Proteins secreted by the human AsPC-1 pancreatic cancer cell line in serum-free medium (rows 1–268 of 1344)

AsPC-1 is a human pancreatic adenocarcinoma cell line derived from malignant ascites. The cells were washed and kept overnight in serum-free medium. Their secreted proteins were then concentrated, gel-fractionated and identified by LC-MS/MS with spectral counting.

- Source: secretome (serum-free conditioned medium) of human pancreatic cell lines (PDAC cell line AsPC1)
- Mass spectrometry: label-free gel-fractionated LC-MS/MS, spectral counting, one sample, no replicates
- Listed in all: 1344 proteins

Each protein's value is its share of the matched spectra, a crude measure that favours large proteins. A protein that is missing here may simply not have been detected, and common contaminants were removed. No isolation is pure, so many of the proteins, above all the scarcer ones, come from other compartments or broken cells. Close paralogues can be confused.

Rank	Symbol	Accession	Protein	Amount (%)
1	HSPG2	P98160	Basement membrane-specific heparan sulfate proteoglycan core protein	3.9
2	VCAN	P13611	Versican core protein	1.7
3	AGRN	O00468	Agrin	1.5
4	FLNB	O75369	Filamin-B	1.4
5	LAMA5	O15230	Laminin subunit alpha-5	1.1
6	TMPRSS13	Q9BYE2	Transmembrane protease serine 13	1.1
7	THBS1	P07996	Thrombospondin-1	1
8	ACTB	P60709	Actin, cytoplasmic 1	0.96
9	GSN/DNAI7	P06396	Gelsolin	0.81
10	LGALS3BP	Q08380	Galectin-3-binding protein	0.76
11	PLEC	Q15149	Plectin	0.75
12	ACTN4	O43707	Alpha-actinin-4	0.71
13	LAMC1/INCENP	P11047	Laminin subunit gamma-1	0.68
14	ENO1	P06733	Alpha-enolase	0.68
15	THBS2	P35442	Thrombospondin-2	0.67
16	LYZ	P61626	Lysozyme C	0.67
17	FAT1	Q14517	Protocadherin Fat 1	0.63
18	APLP2	Q06481	Amyloid beta precursor like protein 2	0.63
19	SPON1	Q9HCB6	Spondin-1	0.59
20	KRT8	P05787	Keratin, type II cytoskeletal 8	0.58
21	APP	P05067	Amyloid-beta precursor protein	0.57
22	SERPINE2	P07093	Glia-derived nexin	0.57
23	HSP90AA1/HSP90AA2P/HSP90AA4P	P07900	Heat shock protein HSP 90-alpha	0.56
24	LCN2	P80188	Neutrophil gelatinase-associated lipocalin	0.55
25	LAMA3	Q16787	Laminin subunit alpha-3	0.53
26	CDH17	Q12864	Cadherin-17	0.52
27	ALDOA	P04075	Fructose-bisphosphate aldolase A	0.52
28	CLSTN1	O94985	Calsyntenin-1	0.51
29	LAMB1	P07942	Laminin subunit beta-1	0.51
30	PGK1	P00558	Phosphoglycerate kinase 1	0.51
31	MUC5B	Q9HC84	Mucin-5B	0.49
32	CTSB	P07858	Cathepsin B	0.49
33	VIM/PRPH	P08670	Vimentin	0.48
34	YWHAZ	P63104	14-3-3 protein zeta/delta	0.48
35	LAMB3	Q13751	Laminin subunit beta-3	0.46
36	SPTBN1	Q01082	Spectrin beta chain, non-erythrocytic 1	0.46
37	PSAP	P07602	Prosaposin	0.45
38	LAMC2	Q13753	Laminin subunit gamma-2	0.44
39	IGFBP1	P08833	Insulin-like growth factor-binding protein 1	0.44
40	FAM3C	Q92520	Protein FAM3C	0.43
41	LDHA/LDHAL6A	P00338	L-lactate dehydrogenase A chain	0.43
42	GAPDH/GAPDHS	P04406	Glyceraldehyde-3-phosphate dehydrogenase	0.41
43	LMNA/SPATA1	P02545	Prelamin-A/C	0.41
44	LAMB2/LAMB4	P55268	Laminin subunit beta-2	0.41
45	MSLN	Q13421	Mesothelin	0.41
46	LGMN	Q99538	Legumain	0.4
47	MET/FRK/SRMS/…	P08581	Hepatocyte growth factor receptor	0.4
48	MYH9	P35579	Myosin-9	0.4
49	ANXA2	P07355	Annexin A2	0.39
50	PLAT	P00750	Tissue-type plasminogen activator	0.39
51	SPTAN1	Q13813	Spectrin alpha chain, non-erythrocytic 1	0.38
52	HSPA8	P11142	Heat shock cognate 71 kDa protein	0.37
53	C3/METTL18	P01024	Complement C3	0.37
54	TIMP2	P16035	Metalloproteinase inhibitor 2	0.37
55	TPI1	P60174	Triosephosphate isomerase	0.35
56	MMP7	P09237	Matrilysin	0.35
57	PKM	P14618	Pyruvate kinase PKM	0.35
58	VCL	P18206	Vinculin	0.35
59	CST3	P01034	Cystatin-C	0.33
60	PLOD3	O60568	Multifunctional procollagen lysine hydroxylase and glycosyltransferase LH3	0.33
61	AOC1	P19801	Diamine oxidase [copper-containing]	0.32
62	EZR	P15311	Ezrin	0.31
63	LAMA4	Q16363	Laminin subunit alpha-4	0.31
64	FLNA	P21333	Filamin-A	0.31
65	HSP90AB1	P08238	Heat shock protein HSP 90-beta	0.3
66	CTSD	P07339	Cathepsin D	0.3
67	PPIA/PPIAL4F/PPIAL4C/…	P62937	Peptidyl-prolyl cis-trans isomerase A	0.3
68	IGFBP3	P17936	Insulin-like growth factor-binding protein 3	0.3
69	RPS27A/UBA52/UBB/…	P62979	Ubiquitin-ribosomal protein eS31 fusion protein	0.3
70	TGFBI	Q15582	Transforming growth factor-beta-induced protein ig-h3	0.3
71	KRT18	P05783	Keratin, type I cytoskeletal 18	0.28
72	TKT	P29401	Transketolase	0.28
73	LUM	P51884	Lumican	0.28
74	TIMP1	P01033	Metalloproteinase inhibitor 1	0.28
75	PAM	P19021	Peptidyl-glycine alpha-amidating monooxygenase	0.28
76	CFD	P00746	Complement factor D	0.27
77	KLK10	O43240	Kallikrein-10	0.26
78	TUBB4B	P68371	Tubulin beta-4B chain	0.26
79	DSG2	Q14126	Desmoglein-2	0.26
80	QSOX1	O00391	Sulfhydryl oxidase 1	0.26
81	MSN	P26038	Moesin	0.26
82	CLTC	Q00610	Clathrin heavy chain 1	0.26
83	NPNT	Q6UXI9	Nephronectin	0.25
84	YWHAE	P62258	14-3-3 protein epsilon	0.25
85	VCP	P55072	Transitional endoplasmic reticulum ATPase	0.24
86	FBLN1	P23142	Fibulin-1	0.24
87	EEF2	P13639	Elongation factor 2	0.24
88	FN1	P02751	Fibronectin	0.23
89	CTSA	P10619	Lysosomal protective protein	0.23
90	TINAGL1	Q9GZM7	Tubulointerstitial nephritis antigen-like	0.23
91	GDI2	P50395	Rab GDP dissociation inhibitor beta	0.23
92	GRN	P28799	Progranulin	0.23
93	PYGB	P11216	Glycogen phosphorylase, brain form	0.23
94	TUBA1B/TUBAL3/TUBA4B	P68363	Tubulin alpha-1B chain	0.22
95	GALNT5	Q7Z7M9	Polypeptide N-acetylgalactosaminyltransferase 5	0.22
96	RNASET2	O00584	Ribonuclease T2	0.22
97	PRDX1	Q06830	Peroxiredoxin-1	0.22
98	HEXB	P07686	Beta-hexosaminidase subunit beta	0.22
99	PFN1	P07737	Profilin-1	0.21
100	B2M	P61769	Beta-2-microglobulin	0.21
101	GLG1	Q92896	Golgi apparatus protein 1	0.2
102	CFB	P00751	Complement factor B	0.2
103	SPINT1	O43278	Kunitz-type protease inhibitor 1	0.2
104	TPP1	O14773	Tripeptidyl-peptidase 1	0.2
105	HNRNPA2B1	P22626	Heterogeneous nuclear ribonucleoproteins A2/B1	0.2
106	GPC1	P35052	Glypican-1	0.2
107	HMGB1/HMGB1P1	P09429	High mobility group protein B1	0.2
108	LTBP4	Q8N2S1	Latent-transforming growth factor beta-binding protein 4	0.2
109	TLN1	Q9Y490	Talin-1	0.2
110	CCN2	P29279	CCN family member 2	0.19
111	CPVL	Q9H3G5	Probable serine carboxypeptidase CPVL	0.19
112	JAG1/JAG2	P78504	Protein jagged-1	0.19
113	MAN2A1	Q16706	Alpha-mannosidase 2	0.19
114	CD55	P08174	Complement decay-accelerating factor	0.19
115	PGAM1	P18669	Phosphoglycerate mutase 1	0.19
116	HSPA4	P34932	Heat shock 70 kDa protein 4	0.19
117	PLOD1	Q02809	Procollagen-lysine,2-oxoglutarate 5-dioxygenase 1	0.19
118	CLU	P10909	Clusterin	0.18
119	EEF1A1/EEF1A1P5	P68104	Elongation factor 1-alpha 1	0.18
120	IGF2R	P11717	Cation-independent mannose-6-phosphate receptor	0.18
121	CTSH	P09668	Pro-cathepsin H	0.18
122	GCNT3	O95395	Beta-1,3-galactosyl-O-glycosyl-glycoprotein beta-1,6-N-acetylglucosaminyltransferase 3	0.18
123	CD109/CCDC138	Q6YHK3	CD109 antigen	0.18
124	NEO1	Q92859	Neogenin	0.18
125	RARRES1	P49788	Retinoic acid receptor responder protein 1	0.18
126	SERPINE1	P05121	Plasminogen activator inhibitor 1	0.18
127	REG4	Q9BYZ8	Regenerating islet-derived protein 4	0.18
128	DPP4	P27487	Dipeptidyl peptidase 4	0.18
129	SDCBP	O00560	Syntenin-1	0.17
130	TPM3	P06753	Tropomyosin alpha-3 chain	0.17
131	NUCB1	Q02818	Nucleobindin-1	0.17
132	PEBP1	P30086	Phosphatidylethanolamine-binding protein 1	0.17
133	CTSC	P53634	Dipeptidyl peptidase 1	0.16
134	PTPRF	P10586	Receptor-type tyrosine-protein phosphatase F	0.16
135	PDIA3	P30101	Protein disulfide-isomerase A3	0.16
136	GSTP1	P09211	Glutathione S-transferase P	0.16
137	COL6A1	P12109	Collagen alpha-1(VI) chain	0.16
138	HSPA1B/HSPA1A	P0DMV9	Heat shock 70 kDa protein 1B	0.15
139	LDLR	P01130	Low-density lipoprotein receptor	0.15
140	BMP1/TLL2/TLL1	P13497	Bone morphogenetic protein 1	0.15
141	ACTN1	P12814	Alpha-actinin-1	0.15
142	PDCD6IP	Q8WUM4	Programmed cell death 6-interacting protein	0.15
143	DKK1/DKK2	O94907	Dickkopf-related protein 1	0.15
144	CLIC1	O00299	Chloride intracellular channel protein 1	0.15
145	IQGAP1	P46940	Ras GTPase-activating-like protein IQGAP1	0.15
146	MVP	Q14764	Major vault protein	0.15
147	CFL1	P23528	Cofilin-1	0.15
148	IGFBP6	P24592	Insulin-like growth factor-binding protein 6	0.15
149	IGFBP7	Q16270	Insulin-like growth factor-binding protein 7	0.14
150	SRPX2	O60687	Sushi repeat-containing protein SRPX2	0.14
151	SDC4	P31431	Syndecan-4	0.14
152	NME2	P22392	Nucleoside diphosphate kinase B	0.14
153	TALDO1	P37837	Transaldolase	0.14
154	SFN	P31947	14-3-3 protein sigma	0.14
155	PTPRK	Q15262	Receptor-type tyrosine-protein phosphatase kappa	0.14
156	PCDH1	Q08174	Protocadherin-1	0.14
157	SORL1	Q92673	Sortilin-related receptor	0.14
158	PSMA1	P25786	Proteasome subunit alpha type-1	0.14
159	LFNG	Q8NES3	Beta-1,3-N-acetylglucosaminyltransferase lunatic fringe	0.14
160	GNS	P15586	N-acetylglucosamine-6-sulfatase	0.14
161	AZGP1	P25311	Zinc-alpha-2-glycoprotein	0.13
162	HSPA5	P11021	Endoplasmic reticulum chaperone BiP	0.13
163	CAPG	P40121	Macrophage-capping protein	0.13
164	PLAU	P00749	Urokinase-type plasminogen activator	0.13
165	COL18A1	P39060	Collagen alpha-1(XVIII) chain	0.13
166	S100A4	P26447	Protein S100-A4	0.13
167	TNNC2	P02585	Troponin C, skeletal muscle	0.13
168	YWHAB	P31946	14-3-3 protein beta/alpha	0.13
169	CTSZ	Q9UBR2	Cathepsin Z	0.13
170	PCSK9	Q8NBP7	Proprotein convertase subtilisin/kexin type 9	0.13
171	LGALS3	P17931	Galectin-3	0.13
172	GPI/SIX5	P06744	Glucose-6-phosphate isomerase	0.13
173	ACTR3/ACTR3B/ACTR3C	P61158	Actin-related protein 3	0.13
174	PSMA6	P60900	Proteasome subunit alpha type-6	0.12
175	ANXA1	P04083	Annexin A1	0.12
176	PLBD2	Q8NHP8	Putative phospholipase B-like 2	0.12
177	PPIB	P23284	Peptidyl-prolyl cis-trans isomerase B	0.12
178	FSCN1	Q16658	Fascin	0.12
179	YWHAG	P61981	14-3-3 protein gamma	0.12
180	IGFBP4	P22692	Insulin-like growth factor-binding protein 4	0.12
181	SERPINB1	P30740	Leukocyte elastase inhibitor	0.12
182	KLK11	Q9UBX7	Kallikrein-11	0.12
183	HSP90B1	P14625	Endoplasmin	0.12
184	P4HB	P07237	Protein disulfide-isomerase	0.12
185	GANAB	Q14697	Neutral alpha-glucosidase AB	0.12
186	NID1	P14543	Nidogen-1	0.12
187	PCDH7	O60245	Protocadherin-7	0.12
188	KTN1	Q86UP2	Kinectin	0.11
189	NPC2	P61916	NPC intracellular cholesterol transporter 2	0.11
190	VNN1	O95497	Pantetheinase	0.11
191	LGALS4	P56470	Galectin-4	0.11
192	NPEPPS/NPEPPSL1	P55786	Puromycin-sensitive aminopeptidase	0.11
193	CANT1	Q8WVQ1	Soluble calcium-activated nucleotidase 1	0.11
194	YWHAQ	P27348	14-3-3 protein theta	0.11
195	DDR1	Q08345	Epithelial discoidin domain-containing receptor 1	0.11
196	HEXA	P06865	Beta-hexosaminidase subunit alpha	0.11
197	TFRC/TFR2	P02786	Transferrin receptor protein 1	0.11
198	PARK7	Q99497	Parkinson disease protein 7	0.11
199	PNP	P00491	Purine nucleoside phosphorylase	0.11
200	IDH1	O75874	Isocitrate dehydrogenase [NADP] cytoplasmic	0.11
201	PDIA4	P13667	Protein disulfide-isomerase A4	0.11
202	SOD1	P00441	Superoxide dismutase [Cu-Zn]	0.11
203	ANXA3	P12429	Annexin A3	0.11
204	ANXA5	P08758	Annexin A5	0.1
205	ATRN	O75882	Attractin	0.1
206	FABP5	Q01469	Fatty acid-binding protein 5	0.1
207	NCL	P19338	Nucleolin	0.1
208	ST14	Q9Y5Y6	Suppressor of tumorigenicity 14 protein	0.1
209	MDK	P21741	Midkine	0.1
210	ECM1	Q16610	Extracellular matrix protein 1	0.1
211	WDR1	O75083	WD repeat-containing protein 1	0.1
212	GSTO1	P78417	Glutathione S-transferase omega-1	0.1
213	CD44	P16070	CD44 antigen	0.1
214	HMGB2	P26583	High mobility group protein B2	0.1
215	TXNRD1	Q16881	Thioredoxin reductase 1, cytoplasmic	0.1
216	NRP1	O14786	Neuropilin-1	0.1
217	PGD	P52209	6-phosphogluconate dehydrogenase, decarboxylating	0.1
218	SULF2	Q8IWU5	Extracellular sulfatase Sulf-2	0.1
219	TPM4	P67936	Tropomyosin alpha-4 chain	0.1
220	PFKP	Q01813	ATP-dependent 6-phosphofructokinase, platelet type	0.1
221	ALCAM	Q13740	CD166 antigen	0.1
222	MDH2	P40926	Malate dehydrogenase, mitochondrial	0.1
223	AHCY	P23526	Adenosylhomocysteinase	0.1
224	HTRA1	Q92743	Serine protease HTRA1	0.1
225	DAG1	Q14118	Dystroglycan 1	0.1
226	SEMA3A	Q14563	Semaphorin-3A	0.096
227	CCT8	P50990	T-complex protein 1 subunit theta	0.096
228	HNRNPA1/HNRNPA1L2	P09651	Heterogeneous nuclear ribonucleoprotein A1	0.096
229	CTSS	P25774	Cathepsin S	0.096
230	KLK6	Q92876	Kallikrein-6	0.096
231	EIF4A1	P60842	Eukaryotic initiation factor 4A-I	0.096
232	COTL1	Q14019	Coactosin-like protein	0.096
233	ACTC1/ACTA1	P68032	Actin, alpha cardiac muscle 1	0.096
234	SEMA4B	Q9NPR2	Semaphorin-4B	0.092
235	PTMA	P06454	Prothymosin alpha	0.092
236	ANPEP	P15144	Aminopeptidase N	0.092
237	PA2G4	Q9UQ80	Proliferation-associated protein 2G4	0.092
238	CALR	P27797	Calreticulin	0.092
239	MDH1	P40925	Malate dehydrogenase, cytoplasmic	0.092
240	CCN1	O00622	CCN family member 1	0.092
241	LMAN2	Q12907	Vesicular integral-membrane protein VIP36	0.092
242	DDB1	Q16531	DNA damage-binding protein 1	0.092
243	DPYSL2	Q16555	Dihydropyrimidinase-related protein 2	0.092
244	PSMA7/PSMA8	O14818	Proteasome subunit alpha type-7	0.092
245	CD9	P21926	CD9 antigen	0.092
246	CTSL/CTSL3P	P07711	Procathepsin L	0.088
247	CBR1	P16152	Carbonyl reductase [NADPH] 1	0.088
248	EGFR/ERBB2	P00533	Epidermal growth factor receptor	0.088
249	UBA1	P22314	Ubiquitin-like modifier-activating enzyme 1	0.083
250	HDGF	P51858	Hepatoma-derived growth factor	0.083
251	PLS3	P13797	Plastin-3	0.083
252	SERPINB2	P05120	Plasminogen activator inhibitor 2	0.083
253	CP	P00450	Ceruloplasmin	0.083
254	NRP2	O60462	Neuropilin-2	0.083
255	PSMB1	P20618	Proteasome subunit beta type-1	0.079
256	FBP1	P09467	Fructose-1,6-bisphosphatase 1	0.079
257	DDX39B	Q13838	Spliceosome RNA helicase DDX39B	0.079
258	HNRNPK	P61978	Heterogeneous nuclear ribonucleoprotein K	0.079
259	SMPDL3A	Q92484	Cyclic GMP-AMP phosphodiesterase SMPDL3A	0.079
260	LASP1	Q14847	LIM and SH3 domain protein 1	0.079
261	PLXNB2	O15031	Plexin-B2	0.079
262	GSR	P00390	Glutathione reductase, mitochondrial	0.079
263	SERPINB6	P35237	Serpin B6	0.079
264	FASN	P49327	Fatty acid synthase	0.079
265	TNFRSF6B	O95407	Tumor necrosis factor receptor superfamily member 6B	0.079
266	EIF5A/EIF5AL1	P63241	Eukaryotic translation initiation factor 5A-1	0.079
267	XRCC5	P13010	X-ray repair cross-complementing protein 5	0.079
268	C4B	P0C0L5	Complement C4-B	0.079

Besides perlecan, versican and agrin at the top, the list contains epithelial and ductal-tumour products such as mucin-5B, mesothelin, cadherin-17, lipocalin-2 and keratin 8. Thrombospondin-2 ranks among the more abundant proteins here.